LOC123180603, Dihydrolipoyl dehydrogenase, Triticum aestivum

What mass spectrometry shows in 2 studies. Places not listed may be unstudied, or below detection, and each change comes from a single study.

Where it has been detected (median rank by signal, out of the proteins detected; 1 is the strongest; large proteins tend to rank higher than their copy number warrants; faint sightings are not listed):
- root	no. 73 of 6100 (1 study)
- wheat flour	no. 220 of 1900 (1 study)
- sourdough (microbial community with Triticum aestivum)	no. 410 of 2500 (1 study)